**Proteins in the developing striatum of human fetal brain at mid-gestation (FFPE autopsy tissue) (1 to 280 of 840)**

The striatum is the main input nucleus of the basal ganglia. Its projection neurons are born in the lateral ganglionic eminence and settle beneath it. Cores were punched from formalin-fixed, paraffin-embedded normal fetal autopsy brains at 14–16 gestational weeks, and the proteins were heat-extracted and measured by label-free mass spectrometry.

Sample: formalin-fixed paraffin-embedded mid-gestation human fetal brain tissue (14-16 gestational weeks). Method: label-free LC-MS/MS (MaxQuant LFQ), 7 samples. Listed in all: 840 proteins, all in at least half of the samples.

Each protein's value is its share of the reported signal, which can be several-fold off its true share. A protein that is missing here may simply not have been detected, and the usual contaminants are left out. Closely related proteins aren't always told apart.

| gene name | name | abundance (ppm) | seen in |
| --- | --- | --- | --- |
| H4C1 | Histone H4 | 190000 | 7/7 |
| H2AC4/H2AC25 | Histone H2A type 1-B/E | 130000 | 7/7 |
| H2BC4/H2BC14/H2BC15/… | Histone H2B type 1-C/E/F/G/I | 130000 | 7/7 |
| H3-3A | Histone H3.3 | 87000 | 7/7 |
| TUBA1A/TUBA3D/TUBA3C/… | Tubulin alpha-1A chain | 54000 | 7/7 |
| ACTG1 | Actin, cytoplasmic 2 | 51000 | 7/7 |
| TUBB4B | Tubulin beta-4B chain | 17000 | 7/7 |
| ALB | Albumin | 13000 | 7/7 |
| TUBB2B | Tubulin beta-2B chain | 12000 | 7/7 |
| STMN1 | Stathmin | 11000 | 7/7 |
| MAP1B | Microtubule-associated protein 1B | 9200 | 7/7 |
| UBA52/RPS27A/UBB/… | Ubiquitin-ribosomal protein eL40 fusion protein | 7800 | 7/7 |
| DPYSL2 | Dihydropyrimidinase-related protein 2 | 6800 | 7/7 |
| TUBB3 | Tubulin beta-3 chain | 6500 | 7/7 |
| DPYSL3 | Dihydropyrimidinase-related protein 3 | 5900 | 7/7 |
| HSPA8 | Heat shock cognate 71 kDa protein | 5600 | 7/7 |
| YWHAZ | 14-3-3 protein zeta/delta | 5500 | 7/7 |
| PPIA | Peptidyl-prolyl cis-trans isomerase A | 5500 | 7/7 |
| CFL1 | Cofilin-1 | 5100 | 7/7 |
| PRDX2 | Peroxiredoxin-2 | 4800 | 7/7 |
| H1-4 | Histone H1.4 | 4600 | 7/7 |
| CKB | Creatine kinase B-type | 4300 | 7/7 |
| H1-5 | Histone H1.5 | 3600 | 7/7 |
| TUBB | Tubulin beta chain | 3600 | 7/7 |
| HBA1 | Hemoglobin subunit alpha | 3400 | 7/7 |
| VIM | Vimentin | 3400 | 7/7 |
| INA | Alpha-internexin | 3200 | 7/7 |
| H2AC14/H2AC12/H2AC11/… | Histone H2A type 1-J | 2800 | 7/7 |
| GAPDH | Glyceraldehyde-3-phosphate dehydrogenase | 2600 | 7/7 |
| GDI1 | Rab GDP dissociation inhibitor alpha | 2500 | 7/7 |
| YWHAG | 14-3-3 protein gamma | 2500 | 7/7 |
| CALM3/CALM2/CALM1 | Calmodulin-3 | 2500 | 7/7 |
| PKM | Pyruvate kinase PKM | 2300 | 7/7 |
| HBG2 | Hemoglobin subunit gamma-2 | 2200 | 7/7 |
| HSP90AA1 | Heat shock protein HSP 90-alpha | 2200 | 7/7 |
| ENO1 | Alpha-enolase | 2200 | 7/7 |
| FSCN1 | Fascin | 2100 | 7/7 |
| EEF1A1P5/EEF1A1 | Putative elongation factor 1-alpha-like 3 | 2100 | 7/7 |
| ENO2 | Gamma-enolase | 2000 | 7/7 |
| HNRNPK | Heterogeneous nuclear ribonucleoprotein K | 1800 | 7/7 |
| PTMA | Prothymosin alpha | 1800 | 7/7 |
| CRMP1 | Dihydropyrimidinase-related protein 1 | 1800 | 7/7 |
| ATP5F1A | ATP synthase F(1) complex subunit alpha, mitochondrial | 1700 | 7/7 |
| FABP5 | Fatty acid-binding protein 5 | 1700 | 7/7 |
| PAFAH1B3 | Platelet-activating factor acetylhydrolase IB subunit alpha1 | 1700 | 7/7 |
| DCX | Neuronal migration protein doublecortin | 1700 | 7/7 |
| SRSF3 | Serine/arginine-rich splicing factor 3 | 1600 | 7/7 |
| HNRNPA2B1 | Heterogeneous nuclear ribonucleoproteins A2/B1 | 1600 | 7/7 |
| H2BC21/H2BC11 | Histone H2B type 2-E | 1600 | 7/7 |
| H1-2 | Histone H1.2 | 1500 | 7/7 |
| FABP7 | Fatty acid-binding protein, brain | 1500 | 7/7 |
| MACROH2A2 | Core histone macro-H2A.2 | 1500 | 7/7 |
| UBA1 | Ubiquitin-like modifier-activating enzyme 1 | 1400 | 7/7 |
| MAPT | Microtubule-associated protein tau | 1300 | 7/7 |
| DDAH2 | Putative hydrolase DDAH2 | 1300 | 7/7 |
| GNAO1 | Guanine nucleotide-binding protein G(o) subunit alpha | 1200 | 7/7 |
| SNRPD3 | Small nuclear ribonucleoprotein Sm D3 | 1200 | 7/7 |
| H1-0 | Histone H1.0 | 1200 | 7/7 |
| YWHAE | 14-3-3 protein epsilon | 1200 | 7/7 |
| PRDX1 | Peroxiredoxin-1 | 1200 | 7/7 |
| DBN1 | Drebrin | 1100 | 7/7 |
| ATP5F1B | ATP synthase F(1) complex subunit beta, mitochondrial | 1100 | 7/7 |
| TBCA | Tubulin-specific chaperone A | 1100 | 7/7 |
| NCL | Nucleolin | 1100 | 7/7 |
| DYNLRB1/DYNLRB2 | Dynein light chain roadblock-type 1 | 1100 | 7/7 |
| RPSA | Small ribosomal subunit protein uS2 | 1100 | 7/7 |
| DYNC1H1 | Cytoplasmic dynein 1 heavy chain 1 | 1100 | 7/7 |
| HP1BP3 | Heterochromatin protein 1-binding protein 3 | 1000 | 7/7 |
| SRSF7 | Serine/arginine-rich splicing factor 7 | 1000 | 7/7 |
| NCAM1 | Neural cell adhesion molecule 1 | 1000 | 7/7 |
| DPYSL5 | Dihydropyrimidinase-related protein 5 | 1000 | 7/7 |
| PGLS | 6-phosphogluconolactonase | 990 | 7/7 |
| SPTAN1 | Spectrin alpha chain, non-erythrocytic 1 | 990 | 7/7 |
| HBB | Hemoglobin subunit beta | 970 | 7/7 |
| UCHL1 | Ubiquitin carboxyl-terminal hydrolase isozyme L1 | 970 | 7/7 |
| RAB11B/RAB11A | Ras-related protein Rab-11B | 960 | 7/7 |
| PEBP1 | Phosphatidylethanolamine-binding protein 1 | 940 | 7/7 |
| SFPQ | Splicing factor, proline- and glutamine-rich | 930 | 7/7 |
| CCT2 | T-complex protein 1 subunit beta | 930 | 7/7 |
| CAPZA2 | F-actin-capping protein subunit alpha-2 | 920 | 7/7 |
| HSPA1B/HSPA1A | Heat shock 70 kDa protein 1B | 910 | 7/7 |
| RAB2A/RAB2B | Ras-related protein Rab-2A | 900 | 7/7 |
| MAP2 | Microtubule-associated protein 2 | 900 | 7/7 |
| HNRNPA1/HNRNPA1L2 | Heterogeneous nuclear ribonucleoprotein A1 | 890 | 7/7 |
| GNB1 | Guanine nucleotide-binding protein G(I)/G(S)/G(T) subunit beta-1 | 890 | 7/7 |
| ARPC4 | Actin-related protein 2/3 complex subunit 4 | 870 | 7/7 |
| TPI1 | Triosephosphate isomerase | 860 | 7/7 |
| H2AZ2/H2AZ1 | Histone H2A.V | 860 | 7/7 |
| VCAN | Versican core protein | 850 | 7/7 |
| VCP | Transitional endoplasmic reticulum ATPase | 850 | 7/7 |
| PGK1 | Phosphoglycerate kinase 1 | 840 | 7/7 |
| TTR | Transthyretin | 830 | 7/7 |
| H1-3 | Histone H1.3 | 830 | 6/7 |
| YWHAH | 14-3-3 protein eta | 830 | 7/7 |
| MACROH2A1 | Core histone macro-H2A.1 | 810 | 7/7 |
| RBMX/RBMXL1 | RNA-binding motif protein, X chromosome | 800 | 7/7 |
| HNRNPD | Heterogeneous nuclear ribonucleoprotein D0 | 780 | 7/7 |
| LDHB | L-lactate dehydrogenase B chain | 750 | 7/7 |
| SPTBN1 | Spectrin beta chain, non-erythrocytic 1 | 750 | 7/7 |
| HNRNPH1 | Heterogeneous nuclear ribonucleoprotein H | 730 | 7/7 |
| IRGQ | Immunity-related GTPase family Q protein | 710 | 7/7 |
| ANXA5 | Annexin A5 | 710 | 7/7 |
| LMNB1 | Lamin-B1 | 700 | 7/7 |
| TKT | Transketolase | 700 | 7/7 |
| HNRNPC | Heterogeneous nuclear ribonucleoproteins C1/C2 | 690 | 7/7 |
| DDAH1 | N(G),N(G)-dimethylarginine dimethylaminohydrolase 1 | 670 | 7/7 |
| CNTN1 | Contactin-1 | 670 | 7/7 |
| TCP1 | T-complex protein 1 subunit alpha | 650 | 7/7 |
| SRSF1 | Serine/arginine-rich splicing factor 1 | 640 | 7/7 |
| RPS3 | Small ribosomal subunit protein uS3 | 620 | 7/7 |
| EIF4A2 | Eukaryotic initiation factor 4A-II | 610 | 7/7 |
| LDHA | L-lactate dehydrogenase A chain | 610 | 7/7 |
| H1-10 | Histone H1.10 | 610 | 7/7 |
| EEF2 | Elongation factor 2 | 590 | 7/7 |
| ATP1A3 | Sodium/potassium-transporting ATPase subunit alpha-3 | 590 | 7/7 |
| HNRNPR | Heterogeneous nuclear ribonucleoprotein R | 580 | 7/7 |
| LRRC47 | Leucine-rich repeat-containing protein 47 | 580 | 7/7 |
| UBE2N/UBE2NL | Ubiquitin-conjugating enzyme E2 N | 570 | 7/7 |
| RPS16 | Small ribosomal subunit protein uS9 | 570 | 7/7 |
| HNRNPH3 | Heterogeneous nuclear ribonucleoprotein H3 | 570 | 7/7 |
| TPM3 | Tropomyosin alpha-3 chain | 570 | 7/7 |
| CRYM | Ketimine reductase mu-crystallin | 550 | 7/7 |
| CLTC | Clathrin heavy chain 1 | 540 | 7/7 |
| RPS20 | Small ribosomal subunit protein uS10 | 540 | 7/7 |
| CCT8 | T-complex protein 1 subunit theta | 540 | 7/7 |
| TMSB4X | Thymosin beta-4 | 530 | 7/7 |
| BASP1 | Brain acid soluble protein 1 | 530 | 7/7 |
| RPS7 | Small ribosomal subunit protein eS7 | 520 | 7/7 |
| MSN | Moesin | 510 | 7/7 |
| L1CAM | Neural cell adhesion molecule L1 | 510 | 7/7 |
| SET/SETSIP | Protein SET | 510 | 7/7 |
| ERH | Enhancer of rudimentary homolog | 500 | 7/7 |
| TUBB2A | Tubulin beta-2A chain | 500 | 7/7 |
| NCAN | Neurocan core protein | 500 | 7/7 |
| GNB2 | Guanine nucleotide-binding protein G(I)/G(S)/G(T) subunit beta-2 | 490 | 6/7 |
| CCT4 | T-complex protein 1 subunit delta | 490 | 7/7 |
| AFP | Alpha-fetoprotein | 480 | 7/7 |
| PTMS | Parathymosin | 480 | 6/7 |
| GDI2 | Rab GDP dissociation inhibitor beta | 480 | 7/7 |
| RAN | GTP-binding nuclear protein Ran | 480 | 7/7 |
| HSP90AB1 | Heat shock protein HSP 90-beta | 480 | 7/7 |
| MDH2 | Malate dehydrogenase, mitochondrial | 480 | 7/7 |
| RAB7A | Ras-related protein Rab-7a | 470 | 7/7 |
| HSPE1 | 10 kDa heat shock protein, mitochondrial | 470 | 7/7 |
| PRF1 | Perforin-1 | 460 | 7/7 |
| HNRNPU | Heterogeneous nuclear ribonucleoprotein U | 460 | 7/7 |
| PFN1 | Profilin-1 | 460 | 7/7 |
| STMN2 | Stathmin-2 | 460 | 7/7 |
| GOT1 | Aspartate aminotransferase, cytoplasmic | 460 | 7/7 |
| ALDOA | Fructose-bisphosphate aldolase A | 460 | 7/7 |
| LMNB2 | Lamin-B2 | 460 | 7/7 |
| RPS9 | Small ribosomal subunit protein uS4 | 460 | 7/7 |
| MIF | Macrophage migration inhibitory factor | 460 | 6/7 |
| MDH1 | Malate dehydrogenase, cytoplasmic | 450 | 7/7 |
| SNRPD1 | Small nuclear ribonucleoprotein Sm D1 | 450 | 7/7 |
| ANK2 | Ankyrin-2 | 440 | 7/7 |
| TNC | Tenascin | 430 | 7/7 |
| HSPA5 | Endoplasmic reticulum chaperone BiP | 430 | 7/7 |
| PGRMC1 | Membrane-associated progesterone receptor component 1 | 430 | 7/7 |
| DDX39B/DDX39A | Spliceosome RNA helicase DDX39B | 420 | 7/7 |
| CRABP1 | Cellular retinoic acid-binding protein 1 | 410 | 7/7 |
| CCT6A | T-complex protein 1 subunit zeta | 410 | 7/7 |
| CCT3 | T-complex protein 1 subunit gamma | 410 | 7/7 |
| RPL13 | Large ribosomal subunit protein eL13 | 400 | 7/7 |
| MARCKSL1 | MARCKS-related protein | 390 | 6/7 |
| SRP14 | Signal recognition particle 14 kDa protein | 390 | 7/7 |
| EEF1G | Elongation factor 1-gamma | 390 | 7/7 |
| PHB1 | Prohibitin 1 | 380 | 7/7 |
| PCBP1 | Poly(rC)-binding protein 1 | 380 | 7/7 |
| CAND1 | Cullin-associated NEDD8-dissociated protein 1 | 370 | 7/7 |
| YWHAQ | 14-3-3 protein theta | 360 | 7/7 |
| USP5 | Ubiquitin carboxyl-terminal hydrolase 5 | 360 | 7/7 |
| PABPC1 | Polyadenylate-binding protein 1 | 360 | 7/7 |
| KPNB1 | Importin subunit beta-1 | 360 | 7/7 |
| RPL6 | Large ribosomal subunit protein eL6 | 360 | 7/7 |
| TMSB15B/TMSB15A | Thymosin beta-15B | 360 | 5/7 |
| MATR3 | Matrin-3 | 350 | 7/7 |
| SEPTIN11 | Septin-11 | 350 | 6/7 |
| XRCC6 | X-ray repair cross-complementing protein 6 | 340 | 7/7 |
| DDX17 | Probable ATP-dependent RNA helicase DDX17 | 340 | 7/7 |
| ELAVL1 | ELAV-like protein 1 | 340 | 7/7 |
| RPS14 | Small ribosomal subunit protein uS11 | 340 | 7/7 |
| NPEPPS | Puromycin-sensitive aminopeptidase | 340 | 7/7 |
| ILF2 | Interleukin enhancer-binding factor 2 | 340 | 7/7 |
| RPL12 | Large ribosomal subunit protein uL11 | 330 | 7/7 |
| GANAB | Neutral alpha-glucosidase AB | 330 | 7/7 |
| PSMB6 | Proteasome subunit beta type-6 | 330 | 7/7 |
| SERPINA1 | Alpha-1-antitrypsin | 320 | 7/7 |
| FASN | Fatty acid synthase | 320 | 7/7 |
| JPT1 | Jupiter microtubule associated homolog 1 | 320 | 7/7 |
| PAFAH1B2 | Platelet-activating factor acetylhydrolase IB subunit alpha2 | 320 | 7/7 |
| EEF1D | Elongation factor 1-delta | 320 | 7/7 |
| LSM3 | U6 snRNA-associated Sm-like protein LSm3 | 320 | 7/7 |
| DPYSL4 | Dihydropyrimidinase-related protein 4 | 320 | 7/7 |
| RBM39 | RNA-binding protein 39 | 320 | 7/7 |
| PDIA3 | Protein disulfide-isomerase A3 | 320 | 7/7 |
| RPS13 | Small ribosomal subunit protein uS15 | 320 | 7/7 |
| FUBP1 | Far upstream element-binding protein 1 | 320 | 7/7 |
| PARP1 | Poly [ADP-ribose] polymerase 1 | 320 | 7/7 |
| RPS18 | Small ribosomal subunit protein uS13 | 310 | 7/7 |
| RAB6A | Ras-related protein Rab-6A | 310 | 7/7 |
| SRM | Spermidine synthase | 310 | 7/7 |
| RPL7 | Large ribosomal subunit protein uL30 | 310 | 7/7 |
| UBE2V2 | Ubiquitin-conjugating enzyme E2 variant 2 | 310 | 7/7 |
| TMSB10 | Thymosin beta-10 | 310 | 7/7 |
| PSMA6 | Proteasome subunit alpha type-6 | 300 | 7/7 |
| TMPO | Lamina-associated polypeptide 2, isoforms beta/gamma | 300 | 7/7 |
| RTN4 | Reticulon-4 | 300 | 7/7 |
| CYFIP1 | Cytoplasmic FMR1-interacting protein 1 | 300 | 7/7 |
| RAB1A | Ras-related protein Rab-1A | 290 | 7/7 |
| STXBP1 | Syntaxin-binding protein 1 | 290 | 7/7 |
| DCLK1 | Serine/threonine-protein kinase DCLK1 | 290 | 7/7 |
| PGD | 6-phosphogluconate dehydrogenase, decarboxylating | 290 | 7/7 |
| NPM1 | Nucleophosmin | 290 | 7/7 |
| PPA1 | Inorganic pyrophosphatase | 290 | 7/7 |
| PGAM1/PGAM2 | Phosphoglycerate mutase 1 | 280 | 7/7 |
| ATP6V1B2 | V-type proton ATPase subunit B, brain isoform | 280 | 7/7 |
| SCRN1 | Secernin-1 | 280 | 7/7 |
| LRP1 | Prolow-density lipoprotein receptor-related protein 1 | 280 | 7/7 |
| STX7 | Syntaxin-7 | 270 | 7/7 |
| PPP2R1A | Serine/threonine-protein phosphatase 2A 65 kDa regulatory subunit A alpha isoform | 270 | 7/7 |
| NUDT3 | Diphosphoinositol polyphosphate phosphohydrolase 1 | 270 | 7/7 |
| RPS2 | Small ribosomal subunit protein uS5 | 270 | 7/7 |
| RPL18 | Large ribosomal subunit protein eL18 | 270 | 7/7 |
| NSFL1C | NSFL1 cofactor p47 | 260 | 7/7 |
| CNDP2 | Cytosolic non-specific dipeptidase | 260 | 7/7 |
| GPC2 | Glypican-2 | 260 | 7/7 |
| PDCD5 | Programmed cell death protein 5 | 260 | 6/7 |
| CORO1C | Coronin-1C | 250 | 6/7 |
| ALYREF | THO complex subunit 4 | 250 | 6/7 |
| RPL31 | Large ribosomal subunit protein eL31 | 250 | 6/7 |
| SRSF10 | Serine/arginine-rich splicing factor 10 | 250 | 6/7 |
| PCBP2 | Poly(rC)-binding protein 2 | 250 | 7/7 |
| PRDX5 | Peroxiredoxin-5, mitochondrial | 250 | 7/7 |
| PHGDH | D-3-phosphoglycerate dehydrogenase | 240 | 7/7 |
| NOVA2 | RNA-binding protein Nova-2 | 240 | 7/7 |
| VTA1 | Vacuolar protein sorting-associated protein VTA1 homolog | 240 | 4/7 |
| RPS28 | Small ribosomal subunit protein eS28 | 240 | 7/7 |
| PSPC1 | Paraspeckle component 1 | 230 | 7/7 |
| KHSRP | Far upstream element-binding protein 2 | 230 | 7/7 |
| GNAQ | Guanine nucleotide-binding protein G(q) subunit alpha | 230 | 7/7 |
| FARSB | Phenylalanine--tRNA ligase beta subunit | 230 | 7/7 |
| AP2B1 | AP-2 complex subunit beta | 230 | 7/7 |
| CUTA | Protein CutA | 230 | 7/7 |
| NES | Nestin | 230 | 7/7 |
| RUVBL2 | RuvB-like 2 | 230 | 7/7 |
| DNM1 | Dynamin-1 | 220 | 7/7 |
| HSP90B1 | Endoplasmin | 220 | 7/7 |
| RPS8 | Small ribosomal subunit protein eS8 | 220 | 7/7 |
| MYO1B | Unconventional myosin-Ib | 220 | 6/7 |
| RPLP0/RPLP0P6 | Large ribosomal subunit protein uL10 | 220 | 6/7 |
| RACK1 | Small ribosomal subunit protein RACK1 | 220 | 7/7 |
| WDR1 | WD repeat-containing protein 1 | 220 | 7/7 |
| PEA15 | Astrocytic phosphoprotein PEA-15 | 210 | 7/7 |
| DSTN | Destrin | 210 | 7/7 |
| RPL8 | Large ribosomal subunit protein uL2 | 210 | 7/7 |
| GAP43 | Neuromodulin | 210 | 7/7 |
| TUBB4A | Tubulin beta-4A chain | 210 | 7/7 |
| HSPD1 | 60 kDa heat shock protein, mitochondrial | 210 | 7/7 |
| RPL22 | Large ribosomal subunit protein eL22 | 210 | 7/7 |
| GSTP1 | Glutathione S-transferase P | 210 | 7/7 |
| ELAVL3 | ELAV-like protein 3 | 210 | 6/7 |
| TF | Serotransferrin | 210 | 6/7 |
| HMGB1/HMGB1P1 | High mobility group protein B1 | 210 | 7/7 |
| EZR | Ezrin | 210 | 7/7 |
| ACOT7 | Cytosolic acyl coenzyme A thioester hydrolase | 200 | 7/7 |
| HNRNPA0 | Heterogeneous nuclear ribonucleoprotein A0 | 200 | 7/7 |
| SUB1 | Activated RNA polymerase II transcriptional coactivator p15 | 200 | 7/7 |
| GPI | Glucose-6-phosphate isomerase | 200 | 7/7 |
| ARHGDIA | Rho GDP-dissociation inhibitor 1 | 200 | 6/7 |
| RPS19 | Small ribosomal subunit protein eS19 | 200 | 7/7 |
| RAB14 | Ras-related protein Rab-14 | 200 | 7/7 |
| HSPA4 | Heat shock 70 kDa protein 4 | 200 | 7/7 |
| PSMB5 | Proteasome subunit beta type-5 | 200 | 7/7 |
| TRA2B | Transformer-2 protein homolog beta | 200 | 7/7 |
| PFN2 | Profilin-2 | 200 | 7/7 |
| TALDO1 | Transaldolase | 200 | 7/7 |
| RAC3/RAC2 | Ras-related C3 botulinum toxin substrate 3 | 200 | 7/7 |
| AK1 | Adenylate kinase isoenzyme 1 | 200 | 7/7 |
| PFDN1 | Prefoldin subunit 1 | 190 | 7/7 |

Many of the abundant proteins belong to young neurons, including tubulin beta-3, MAP1B, the CRMP family, doublecortin, alpha-internexin and gamma-enolase. This reflects a region populated by newly arrived neurons rather than progenitors.